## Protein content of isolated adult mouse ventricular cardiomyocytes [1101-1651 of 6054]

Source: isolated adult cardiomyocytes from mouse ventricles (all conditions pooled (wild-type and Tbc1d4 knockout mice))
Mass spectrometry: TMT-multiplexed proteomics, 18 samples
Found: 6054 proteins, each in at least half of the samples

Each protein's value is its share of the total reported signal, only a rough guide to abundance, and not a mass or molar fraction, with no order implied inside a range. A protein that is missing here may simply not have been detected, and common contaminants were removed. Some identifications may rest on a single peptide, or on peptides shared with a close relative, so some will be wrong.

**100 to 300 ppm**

Aamdc
Acy1
Agpat3
Ak4
Akr1a1
Ap2b1
Ap2m1
Apeh
Arhgef7
Atp2a1
Atxn2
Bicd2
Capn1
Cdh2
Cenpv
Clic5
Coa7
Comt
Copb1
Coro6
Cse1l
Ctnnb1
Cul3
Cul4a
Dap3
Dmac2l
Dynll2
Emc1
Eml2
Endog
Farsa
Fhl1
Fis1
Fkbp1a
Foxred1
Ftl1
Fxn
Gbp6
Gnpat
Gpt
Hars1
Htra2
Isca2
Itsn1
Kank2
Khsrp
Klc1
Lipt1
Lnpk
Lypla1
Mecp2
Msi2
Mtch1
Mybbp1a
Myl1
Myl4
Myo1b
Naa15
Nmt1
Nt5dc3
Obsl1
Ogt
Otub1
Phyh
Pin1
Pitpna
Plin2
Ppip5k2
Ppm1a
Ppm1b
Ppp1cb
Prkaca
Prune1
Prune2
Psma3
Psmb5
Psmd7
Qki
Rab12
Rab1a
Rab21
Rab2a
Rdh13
Rpl23
Rpl26
Rpl34
Rtn4
Sacs
Sec23ip
Sgca
Sh3glb1
Sirt3
Srsf1
Strn3
Tars3
Tecr
Tefm
Tomm5
Trnt1
Ttc38
Tubb5
Twf2
Ube2l3
Vars2

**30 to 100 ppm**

Aars2
Abcc4
Abcf2
Abhd16a
Ablim2
Acin1
Acot7
Acss2
Actn3
Actr1a
Adck1
Adprh
Adrm1
Afg3l1
Ago2
Akt2
Alas1
Alpk3
Alyref
Anp32a
Ap1m1
Ap2a1
Ap2a2
Ap3b1
Ap3d1
Apoo
Appl1
Armc1
Atp13a1
Atp1b3
Atp5if1
Atp8a1
Bag6
Banf1
Bcap29
Bckdk
Birc6
Blvra
Bola3
Btf3
Btf3l4
Cacna1c
Cacnb2
Camk1
Cap1
Capns1
Capza1
Cav2
Cav3
Ccdc47
Ccdc51
Ccdc93
Cdc42
Cdk5
Cdv3
CEFIP
Chchd7
Chd4
Chp1
Ciapin1
Cisd2
Cisd3
Clasp2
Clic1
Cmas
Col6a1
Col6a2
Colgalt1
Copb2
Copg1
Copg2
Cops3
Cops6
Coro1b
Coro1c
Cox17
Cox6a1
Cox7b
Cp
Cpt1a
Crip1
Csnk2a1
Cst3
Ctnnd1
Ctps1
Ctsb
Cttn
Czib
Daam1
Dars2
Dcps
Dctn2
Dctn3
Dctn4
Ddost
Ddx21
Ddx39b
Ddx3x
Ddx3y
Ddx46
Ddx6
Dek
Dhrs7b
Dhx30
Dhx9
Dnajc19
Dnajc7
Dpp3
Dpysl3
Dsc2
Dtymk
Dync1i2
Dync1li2
Dynll1
Dynlrb1
Ears2
Echdc2
Efr3a
Ehhadh
Eif2a
Eif2s1
Eif3d
Eif3f
Eif3h
Eif3i
Eif3m
Eif4a2
Eif4e
Eif4h
Eif5
Emc2
Emc7
Epb41
Ephx1
Eps15l1
Erap1
Erc1
Erh
Erp29
Esyt1
Fabp5
Faf1
Fam114a2
FAM120A
Fam98a
Fars2
Fau
Fblim1
Fdx1
Fdxr
Fgf1
Flad1
Fsd2
Fubp1
Fus
G3bp1
Galk1
Galk2
Ganab
Gdpd1
Get3
Gls
Glul
Gmpr
Gnai2
Gnas
Gnl1
Gnpda1
Gphn
Gpx1
Gpx4
Grb2
Gsn
Gtf2i
H1-1
Hars2
Hint3
Hip1
Hmbs
Hmgb3
Hmgn5
Hnrnpf
Homer1
Hook3
Hsd17b11
Hspa2
Hspb8
Hspbp1
Htatip2
Iba57
Impdh2
Isca1
Iscu
Isoc2a
Itga1
Itga6
Itpa
Ivns1abp
Khdrbs1
Kif1c
Lama4
Lamp2
Lamtor3
Larp1
Lias
Lmcd1
Lmod3
Lrrc47
Lrrc59
Lztfl1
Map1lc3a
Map2k1
Map2k2
Map2k4
Map7d1
Mapk14
Mapre1
Mapre3
Mars1
Mars2
Mat2a
Memo1
Mesd
Mfge8
Mia2
Mix23
Mlec
Mpc1
Mrpl10
Mrpl14
Mrpl22
Mrpl28
Mrpl38
Mrpl39
Mrpl4
Mrpl41
Mrpl44
Mrpl46
Mrpl47
Mrpl50
Mrpl57
Mrps10
Mrps15
Mrps17
Mrps23
Mrps25
Mrps26
Mtap
Mtdh
Mtfr1l
Mtnd1
Mtnd5
Myh1
Myh10
Myh11
Myl12b
Myl6
Naa10
Nae1
Nap1l1
Napa
Napg
Nars1
Ndufa1
Ndufb1
Ndufb3
Nfu1
Nisch
Nlrx1
Nol3
Nomo1
Nop56
Npepl1
Nploc4
Nqo2
Nrdc
Nudt8
Nup155
Oga
Optn
Osbpl8
Pam16
Parvb
Pbxip1
Pcbd2
Pcbp2
Pcnt
Pcp4l1
Pdap1
Pdcd5
Pdcl3
Pdia6
Pdlim3
Pex19
Pfdn1
Pfdn2
Pfdn5
Pfdn6
Phldb1
Phpt1
Plbd1
Plxnb2
Pm20d2
Pnpla2
Pnpla8
Ppm1k
Ppp1r2
Ppp2r2a
Ppp2r5a
Ppp3r1
Pptc7
Preb
Prepl
Prkaa2
Prkab2
Prkg1
Prpf19
Prxl2a
Psap
Psmb1
Psmb4
Psmd5
Psmd8
Psmd9
Psme2
Psme4
Ptges3
Puf60
QNG1
Rab11b
Rab3a
Rab3gap2
Rabep1
Rad23b
Raly
Ranbp1
Rap1gds1
Rars2
Rbm14
Rbm39
Rbpms
Rcc1l
Rcsd1
Rdh14
Rmnd1
Rock1
Romo1
Rpl15
Rpl19
Rpl22
Rpl35
Rpn2
Rps15
Rrad
Rras2
Rufy1
Ruvbl1
Ruvbl2
S100a13
Sae1
Sars1
Sars2
Scarb2
Scfd1
Scrn3
Sdhc
Sdr39u1
Sec22b
Sec23a
Sec63
Septin2
Septin9
Set
Sf3a1
Sgta
Sh3glb2
Sh3kbp1
Sirt2
Slc25a22
Slc30a9
Smarca5
Smc3
Snrpd3
Snx2
Snx5
Snx6
Sord
Srp68
Srprb
Srsf3
Ssbp1
Stat1
Stk24
Stk39
Stom
Sugt1
Supt5h
Tardbp
Tbcb
TCAIM
Tecrl
Tf
Thrap3
Timm10
Timm23
Timm8a1
Timm8b
Tjp2
Tmed4
Tmem126a
Tmem65
Tmpo
Tmx2
Tmx3
Tnni3k
Tollip
Tomm20
Tomm22
Tomm6
Top1
Tor1aip1
Tpd52l2
Tppp3
Trappc9
Trdn
Trim28
Tsg101
Tsn
Txn
Txnrd3
Ubap2l
Ubtf
Ubxn1
Ufl1
Usp4
Vbp1
Vldlr
Vps28
Wars2
Wfs1
Xpnpep1
Xpo1
Yars2
Ybx1
Ykt6
Zfp184
Zmpste24